Title: Bacteroides thetaiotaomicron Glycoside hydrolase family 92 (BT_3962) [Q8A0Q9]

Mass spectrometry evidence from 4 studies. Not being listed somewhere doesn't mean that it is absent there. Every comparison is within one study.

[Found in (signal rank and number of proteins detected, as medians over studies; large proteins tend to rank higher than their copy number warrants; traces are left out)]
cultured cells — no. 820 of 1800 (2 studies, 780 to 860)
cultured cells (Bacteroides thetaiotaomicron with Agathobacter rectalis) — no. 1100 of 2000 (1 study)

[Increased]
egg-white protein vs glucose as sole carbon source — Bacteroides thetaiotaomicron VPI-5482 cultures in minimal medium — 3.7-fold (n=3)
yeast protein vs glucose as sole carbon source — Bacteroides thetaiotaomicron VPI-5482 cultures in minimal medium — 6.6-fold (n=3)
co-culture with Agathobacter rectalis vs mono-culture — Bacteroides thetaiotaomicron grown anaerobically in mGAM medium — 2.4-fold (n=4)
rokA (glucokinase) deletion vs wild type — whole cells of Bacteroides thetaiotaomicron VPI-5482 — 1.6-fold (n=5)
rokA deletion in ppGpp0 background vs ppGpp0 alone — whole cells of Bacteroides thetaiotaomicron VPI-5482 — 2-fold (n=6)

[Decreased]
BT1221 (G6PDH) deletion vs wild type — whole cells of Bacteroides thetaiotaomicron VPI-5482 — 1.7-fold (n=6)